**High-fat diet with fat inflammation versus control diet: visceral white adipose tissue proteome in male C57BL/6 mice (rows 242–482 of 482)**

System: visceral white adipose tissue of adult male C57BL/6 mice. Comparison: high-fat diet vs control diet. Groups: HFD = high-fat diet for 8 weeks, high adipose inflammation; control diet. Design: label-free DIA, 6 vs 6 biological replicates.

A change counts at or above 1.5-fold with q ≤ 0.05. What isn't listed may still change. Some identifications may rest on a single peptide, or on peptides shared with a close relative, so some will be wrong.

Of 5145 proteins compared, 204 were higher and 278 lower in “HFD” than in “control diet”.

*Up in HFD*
Ctps1 (CTP synthase 1): 1.8-fold; Tmem135 (Transmembrane protein 135): 1.8-fold; Fabp5 (Fatty acid-binding protein 5): 1.8-fold; Tbc1d22a (TBC1 domain family member 22A): 1.8-fold; Coro1c (Coronin-1C): 1.8-fold; Necap2 (Adaptin ear-binding coat-associated protein 2): 1.8-fold; Nxn (Nucleoredoxin): 1.8-fold; Golga5 (Golgin subfamily A member 5): 1.8-fold; Pcolce (Procollagen C-endopeptidase enhancer 1): 1.8-fold; Atp6v0a1 (V-type proton ATPase 116 kDa subunit a 1): 1.8-fold; Actb (Actin, cytoplasmic 1): 1.8-fold; Cyba (Cytochrome b-245 light chain): 1.8-fold; Cyria (CYFIP-related Rac1 interactor A): 1.8-fold; Ap3s1 (AP-3 complex subunit sigma-1): 1.8-fold; Mpdz (Multiple PDZ domain protein): 1.8-fold.
Ubqln2 (Ubiquilin-2): 1.8-fold; Cfl1 (Cofilin-1): 1.8-fold; Crtap (Cartilage-associated protein): 1.7-fold; Sec24a (Protein transport protein Sec24A): 1.7-fold; Atp6v1b2 (V-type proton ATPase subunit B, brain isoform): 1.7-fold; Nans (N-acetylneuraminate-9-phosphate synthase): 1.7-fold; Arl8b (ADP-ribosylation factor-like protein 8B): 1.7-fold; Timm8a1 (Mitochondrial import inner membrane translocase subunit Tim8 A): 1.7-fold; Iqgap1 (Ras GTPase-activating-like protein IQGAP1): 1.7-fold; Iqsec1 (IQ motif and SEC7 domain-containing protein 1): 1.7-fold; Colgalt1 (Procollagen galactosyltransferase 1): 1.7-fold; Usp25 (Ubiquitin carboxyl-terminal hydrolase 25): 1.7-fold; Abhd12 (Lysophosphatidylserine lipase ABHD12): 1.7-fold; Creld1 (Protein disulfide isomerase Creld1): 1.7-fold; Znrd2 (Protein ZNRD2): 1.7-fold.
Macf1 (Microtubule-actin cross-linking factor 1, isoforms 1/2/3/4): 1.7-fold; Serpinf1 (Pigment epithelium-derived factor): 1.7-fold; Hsph1 (Heat shock protein 105 kDa): 1.7-fold; Ckmt2 (Creatine kinase S-type, mitochondrial): 1.7-fold; Ptgr1 (Prostaglandin reductase 1): 1.7-fold; Blvra (Biliverdin reductase A): 1.7-fold; Becn1 (Beclin-1): 1.7-fold; Atp6v1a (V-type proton ATPase catalytic subunit A): 1.7-fold; Rab8b (Ras-related protein Rab-8B): 1.7-fold; Rela (Transcription factor p65): 1.7-fold; Nln (Neurolysin, mitochondrial): 1.7-fold; Atp6v1h (V-type proton ATPase subunit H): 1.7-fold; Ostf1 (Osteoclast-stimulating factor 1): 1.6-fold; Snx8 (Sorting nexin-8): 1.6-fold; Septin11 (Septin-11): 1.6-fold.
Cyrib (CYFIP-related Rac1 interactor B): 1.6-fold; Flii (Protein flightless-1 homolog): 1.6-fold; Prune1 (Exopolyphosphatase PRUNE1): 1.6-fold; Plcb1 (1-phosphatidylinositol 4,5-bisphosphate phosphodiesterase beta-1): 1.6-fold; Cpt1a (Carnitine O-palmitoyltransferase 1, liver isoform): 1.6-fold; Arpc2 (Actin-related protein 2/3 complex subunit 2): 1.6-fold; Tigar (Fructose-2,6-bisphosphatase TIGAR): 1.6-fold; FRRS1 (Ferric-chelate reductase 1): 1.6-fold; Inf2 (Inverted formin-2): 1.6-fold; Acp2 (Lysosomal acid phosphatase): 1.6-fold; Rps29 (Small ribosomal subunit protein uS14): 1.6-fold; Gsto1 (Glutathione S-transferase omega-1): 1.6-fold; Arhgef6 (Rho guanine nucleotide exchange factor 6): 1.6-fold; Hm13 (Signal peptide peptidase): 1.6-fold; Dnajc24 (DnaJ homolog subfamily C member 24): 1.6-fold.
Ehbp1l1 (EH domain-binding protein 1-like protein 1): 1.6-fold; Casp3 (Caspase-3): 1.6-fold; Jpt2 (Jupiter microtubule associated homolog 2): 1.6-fold; Arhgap17 (Rho GTPase-activating protein 17): 1.6-fold; Kctd12 (BTB/POZ domain-containing protein KCTD12): 1.6-fold; Dhrs7b (Dehydrogenase/reductase SDR family member 7B): 1.6-fold; Hprt1 (Hypoxanthine-guanine phosphoribosyltransferase): 1.5-fold; Vps18 (Vacuolar protein sorting-associated protein 18 homolog): 1.5-fold; Sod2 (Superoxide dismutase [Mn], mitochondrial): 1.5-fold; Irgq (Immunity-related GTPase family Q protein): 1.5-fold; Fads3 (Fatty acid desaturase 3): 1.5-fold; Irak4 (Interleukin-1 receptor-associated kinase 4): 1.5-fold; Cmpk1 (UMP-CMP kinase): 1.5-fold; Dst (Dystonin): 1.5-fold; Slfn5 (Schlafen family member 5): 1.5-fold.
Srp68 (Signal recognition particle subunit SRP68): 1.5-fold; Dusp3 (Dual specificity protein phosphatase 3): 1.5-fold; Pdxdc1 (Pyridoxal-dependent decarboxylase domain-containing protein 1): 1.5-fold.

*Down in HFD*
Ppl (Periplakin): 2.1-fold; Aamdc (Mth938 domain-containing protein): 2.1-fold; Gnb2 (Guanine nucleotide-binding protein G(I)/G(S)/G(T) subunit beta-2): 2.1-fold; Nptn (Neuroplastin): 2.1-fold; Por (NADPH--cytochrome P450 reductase): 2.1-fold; Aldh1a1 (Aldehyde dehydrogenase 1A1): 2.1-fold; Negr1 (Neuronal growth regulator 1): 2.1-fold; Afg1l (AFG1-like ATPase): 2-fold; Rras (Ras-related protein R-Ras): 2-fold; Lmf1 (Lipase maturation factor 1): 2-fold; Ndufb5 (NADH dehydrogenase [ubiquinone] 1 beta subcomplex subunit 5, mitochondrial): 2-fold; Pygl (Glycogen phosphorylase, liver form): 2-fold; Sdhc (Succinate dehydrogenase cytochrome b560 subunit, mitochondrial): 2-fold; Hsd17b8 ((3R)-3-hydroxyacyl-CoA dehydrogenase): 2-fold; Ndufa6 (NADH dehydrogenase [ubiquinone] 1 alpha subcomplex subunit 6): 2-fold; Fmo5 (Flavin-containing monooxygenase 5): 2-fold; Atp2b4 (Plasma membrane calcium-transporting ATPase 4): 2-fold; Fut11 (GDP-fucose protein O-fucosyltransferase 4): 2-fold; Slc16a10 (Monocarboxylate transporter 10): 2-fold; C2 (Complement C2): 2-fold; Ndufv1 (NADH dehydrogenase [ubiquinone] flavoprotein 1, mitochondrial): 1.9-fold; Plcd1 (1-phosphatidylinositol 4,5-bisphosphate phosphodiesterase delta-1): 1.9-fold; Dhdh (Trans-1,2-dihydrobenzene-1,2-diol dehydrogenase): 1.9-fold; Gna11 (Guanine nucleotide-binding protein subunit alpha-11): 1.9-fold; Mtarc2 (Mitochondrial amidoxime reducing component 2): 1.9-fold; Acot1 (Acyl-coenzyme A thioesterase 1): 1.9-fold; Ogfod3 (2-oxoglutarate and iron-dependent oxygenase domain-containing protein 3): 1.9-fold; Bche (Cholinesterase): 1.9-fold; Adh1 (Alcohol dehydrogenase 1): 1.9-fold; Lama4 (Laminin subunit alpha-4): 1.9-fold.
Gstt2 (Glutathione S-transferase theta-2): 1.9-fold; Hk2 (Hexokinase-2): 1.9-fold; Cmtr1 (Cap-specific mRNA (nucleoside-2'-O-)-methyltransferase 1): 1.9-fold; Ndufb11 (NADH dehydrogenase [ubiquinone] 1 beta subcomplex subunit 11, mitochondrial): 1.9-fold; Aldh1a2 (Retinal dehydrogenase 2): 1.9-fold; Bcat2 (Branched-chain-amino-acid aminotransferase, mitochondrial): 1.9-fold; Lgals12 (Galectin-12): 1.9-fold; Sult1a1 (Sulfotransferase 1A1): 1.9-fold; Egfr (Epidermal growth factor receptor): 1.9-fold; Acp6 (Lysophosphatidic acid phosphatase type 6): 1.9-fold; Macrod1 (ADP-ribose glycohydrolase MACROD1): 1.9-fold; Ghitm (Growth hormone-inducible transmembrane protein): 1.9-fold; Abhd14b (Putative protein-lysine deacylase ABHD14B): 1.9-fold; Ank3 (Ankyrin-3): 1.9-fold; Ephb4 (Ephrin type-B receptor 4): 1.9-fold; Gnai1 (Guanine nucleotide-binding protein G(i) subunit alpha-1): 1.9-fold; Ndufa9 (NADH dehydrogenase [ubiquinone] 1 alpha subcomplex subunit 9, mitochondrial): 1.8-fold; Abcb10 (ATP-binding cassette sub-family B member 10, mitochondrial): 1.8-fold; Aldh5a1 (Succinate-semialdehyde dehydrogenase, mitochondrial): 1.8-fold; Hnrnpdl (Heterogeneous nuclear ribonucleoprotein D-like): 1.8-fold; Gbe1 (1,4-alpha-glucan-branching enzyme): 1.8-fold; Ppm1b (Protein phosphatase 1B): 1.8-fold; Ddt (D-dopachrome decarboxylase): 1.8-fold; Ndufa10 (NADH dehydrogenase [ubiquinone] 1 alpha subcomplex subunit 10, mitochondrial): 1.8-fold; Krt7 (Keratin, type II cytoskeletal 7): 1.8-fold; Tor2a (Torsin-2A): 1.8-fold; Phka2 (Phosphorylase b kinase regulatory subunit alpha, liver isoform): 1.8-fold; Q8VE95 (UPF0598 protein C8orf82 homolog): 1.8-fold; Cd36 (Platelet glycoprotein 4): 1.8-fold; Slc44a1 (Choline transporter-like protein 1): 1.8-fold.
Slc25a4 (ADP/ATP translocase 1): 1.8-fold; Mccc2 (Methylcrotonoyl-CoA carboxylase beta chain, mitochondrial): 1.8-fold; Tns2 (Tensin-2): 1.8-fold; Ca3 (Carbonic anhydrase 3): 1.8-fold; Myo7a (Unconventional myosin-VIIa): 1.8-fold; Iah1 (Isoamyl acetate-hydrolyzing esterase 1 homolog): 1.8-fold; Abcb8 (Mitochondrial potassium channel ATP-binding subunit): 1.8-fold; C1qbp (Complement component 1 Q subcomponent-binding protein, mitochondrial): 1.8-fold; Cmtm4 (CKLF-like MARVEL transmembrane domain-containing protein 4): 1.8-fold; Gcdh (Glutaryl-CoA dehydrogenase, mitochondrial): 1.8-fold; Cyb5a (Cytochrome b5): 1.8-fold; Lgsn (Lengsin): 1.8-fold; Ano6 (Anoctamin-6): 1.7-fold; Dtd1 (D-aminoacyl-tRNA deacylase 1): 1.7-fold; Adhfe1 (Hydroxyacid-oxoacid transhydrogenase, mitochondrial): 1.7-fold; Fbln1 (Fibulin-1): 1.7-fold; Cept1 (Choline/ethanolaminephosphotransferase 1): 1.7-fold; Pde3b (cGMP-inhibited 3',5'-cyclic phosphodiesterase 3B): 1.7-fold; Mtx1 (Metaxin-1): 1.7-fold; Abhd5 (1-acylglycerol-3-phosphate O-acyltransferase ABHD5): 1.7-fold; Bloc1s3 (Biogenesis of lysosome-related organelles complex 1 subunit 3): 1.7-fold; Aldh7a1 (Alpha-aminoadipic semialdehyde dehydrogenase): 1.7-fold; Mtnd1 (NADH-ubiquinone oxidoreductase chain 1): 1.7-fold; Acad8 (Isobutyryl-CoA dehydrogenase, mitochondrial): 1.7-fold; Ndufb9 (NADH dehydrogenase [ubiquinone] 1 beta subcomplex subunit 9): 1.7-fold; Sgcd (Delta-sarcoglycan): 1.7-fold; Asl (Argininosuccinate lyase): 1.7-fold; Gnaq (Guanine nucleotide-binding protein G(q) subunit alpha): 1.7-fold; Septin6 (Septin-6): 1.7-fold; Sccpdh (Saccharopine dehydrogenase-like oxidoreductase): 1.7-fold.
H6pd (GDH/6PGL endoplasmic bifunctional protein): 1.7-fold; Ndufb6 (NADH dehydrogenase [ubiquinone] 1 beta subcomplex subunit 6): 1.7-fold; Mtch2 (Mitochondrial carrier homolog 2): 1.7-fold; Myo1c (Unconventional myosin-Ic): 1.7-fold; Ndufb10 (NADH dehydrogenase [ubiquinone] 1 beta subcomplex subunit 10): 1.7-fold; Tkt (Transketolase): 1.7-fold; Scd1 (Acyl-CoA desaturase 1): 1.7-fold; Acad10 (Acyl-CoA dehydrogenase family member 10): 1.7-fold; Kdsr (3-ketodihydrosphingosine reductase): 1.7-fold; Hacd3 (Very-long-chain (3R)-3-hydroxyacyl-CoA dehydratase 3): 1.7-fold; Ndufa5 (NADH dehydrogenase [ubiquinone] 1 alpha subcomplex subunit 5): 1.7-fold; Ptgr3 (Prostaglandin reductase-3): 1.7-fold; Atp5mk (ATP synthase F(0) complex subunit k, mitochondrial): 1.7-fold; Ugp2 (UTP--glucose-1-phosphate uridylyltransferase): 1.7-fold; Grhpr (Glyoxylate reductase/hydroxypyruvate reductase): 1.7-fold; Aco1 (Cytoplasmic aconitate hydratase): 1.6-fold; Ndufv2 (NADH dehydrogenase [ubiquinone] flavoprotein 2, mitochondrial): 1.6-fold; Src (Proto-oncogene tyrosine-protein kinase Src): 1.6-fold; Cbr4 (3-oxoacyl-[acyl-carrier-protein] reductase): 1.6-fold; Rusf1 (RUS family member 1): 1.6-fold; Pcca (Propionyl-CoA carboxylase alpha chain, mitochondrial): 1.6-fold; Kyat3 (Kynurenine--oxoglutarate transaminase 3): 1.6-fold; Htt (Huntingtin): 1.6-fold; Abhd15 (Protein ABHD15): 1.6-fold; Sntb2 (Beta-2-syntrophin): 1.6-fold; Mmaa (Methylmalonic aciduria type A homolog, mitochondrial): 1.6-fold; Nlrx1 (NLR family member X1): 1.6-fold; Flot1 (Flotillin-1): 1.6-fold; Ndufs3 (NADH dehydrogenase [ubiquinone] iron-sulfur protein 3, mitochondrial): 1.6-fold; Acat2 (Acetyl-CoA acetyltransferase, cytosolic): 1.6-fold.
Phlda3 (Pleckstrin homology-like domain family A member 3): 1.6-fold; Dbt (Lipoamide acyltransferase component of branched-chain alpha-keto acid dehydrogenase complex, mitochondrial): 1.6-fold; Pdhb (Pyruvate dehydrogenase E1 component subunit beta, mitochondrial): 1.6-fold; Ndufs8 (NADH dehydrogenase [ubiquinone] iron-sulfur protein 8, mitochondrial): 1.6-fold; Lman2l (VIP36-like protein): 1.6-fold; Cav1 (Caveolin-1): 1.6-fold; Csad (Cysteine sulfinic acid decarboxylase): 1.6-fold; Ndufa12 (NADH dehydrogenase [ubiquinone] 1 alpha subcomplex subunit 12): 1.6-fold; Pon3 (Serum paraoxonase/lactonase 3): 1.6-fold; Ndufs2 (NADH dehydrogenase [ubiquinone] iron-sulfur protein 2, mitochondrial): 1.6-fold; Gphn (Gephyrin): 1.6-fold; Aldh4a1 (Delta-1-pyrroline-5-carboxylate dehydrogenase, mitochondrial): 1.6-fold; Ndufs6 (NADH dehydrogenase [ubiquinone] iron-sulfur protein 6, mitochondrial): 1.6-fold; Ganab (Neutral alpha-glucosidase AB): 1.6-fold; Ndufs7 (NADH dehydrogenase [ubiquinone] iron-sulfur protein 7, mitochondrial): 1.6-fold; Asph (Aspartyl/asparaginyl beta-hydroxylase): 1.6-fold; Ndufs1 (NADH-ubiquinone oxidoreductase 75 kDa subunit, mitochondrial): 1.6-fold; Uqcrfs1 (Cytochrome b-c1 complex subunit Rieske, mitochondrial): 1.6-fold; Ank2 (Ankyrin-2): 1.6-fold; Pdha1 (Pyruvate dehydrogenase E1 component subunit alpha, somatic form, mitochondrial): 1.6-fold; Dmtn (Dematin): 1.6-fold; Ttc38 (Tetratricopeptide repeat protein 38): 1.6-fold; Bckdha (2-oxoisovalerate dehydrogenase subunit alpha, mitochondrial): 1.6-fold; Pycr3 (Pyrroline-5-carboxylate reductase 3): 1.6-fold; Stim1 (Stromal interaction molecule 1): 1.6-fold; Nit1 (Deaminated glutathione amidase): 1.6-fold; Eml2 (Echinoderm microtubule-associated protein-like 2): 1.6-fold; Hint2 (Adenosine 5'-monophosphoramidase HINT2): 1.6-fold; Igsf8 (Immunoglobulin superfamily member 8): 1.6-fold; Tsr2 (Pre-rRNA-processing protein TSR2 homolog): 1.6-fold.
Echs1 (Enoyl-CoA hydratase, mitochondrial): 1.6-fold; Cd163 (Scavenger receptor cysteine-rich type 1 protein M130): 1.5-fold; Slc25a35 (Solute carrier family 25 member 35): 1.5-fold; Acadsb (Short/branched chain specific acyl-CoA dehydrogenase, mitochondrial): 1.5-fold; Ndufa13 (NADH dehydrogenase [ubiquinone] 1 alpha subcomplex subunit 13): 1.5-fold; Plscr3 (Phospholipid scramblase 3): 1.5-fold; Mccc1 (Methylcrotonoyl-CoA carboxylase subunit alpha, mitochondrial): 1.5-fold; Aco2 (Aconitate hydratase, mitochondrial): 1.5-fold; Dtymk (Thymidylate kinase): 1.5-fold; Tmem11 (Transmembrane protein 11, mitochondrial): 1.5-fold; Park7 (Parkinson disease protein 7 homolog): 1.5-fold; Rft1 (Man(5)GlcNAc(2)-PP-dolichol translocation protein RFT1): 1.5-fold; Ndufa4 (Cytochrome c oxidase subunit NDUFA4): 1.5-fold.